Title: SAUSA300_1971 Endoribonuclease MazF in Staphylococcus aureus

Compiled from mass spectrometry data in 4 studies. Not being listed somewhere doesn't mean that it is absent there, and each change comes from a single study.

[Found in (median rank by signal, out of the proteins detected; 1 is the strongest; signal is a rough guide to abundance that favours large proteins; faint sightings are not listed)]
cultured cells | #920 of 1900 (3 studies, 670 to 960)

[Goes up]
growth in milk vs growth on BHI [Staphylococcus aureus JE2 (MRSA) cultures grown on agar]: 1.5x (n=5)
growth in milk vs growth on bovine serum [Staphylococcus aureus JE2 (MRSA) cultures grown on agar]: 4.6x (n=5)

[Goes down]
6 µM L15 (5 h) vs DMSO [Staphylococcus aureus USA300 Lac (JE2) cells]: 1.5x (n=4)
6 h vs 3 h of growth [secreted proteins from Staphylococcus aureus USA300 LAC cultures grown in TSB]: 2.5x (n=4)
16 h vs 3 h of growth [secreted proteins from Staphylococcus aureus USA300 LAC cultures grown in TSB]: 2.4x (n=4)
growth on bovine serum vs growth on BHI [Staphylococcus aureus JE2 (MRSA) cultures grown on agar]: 2.7x (n=5)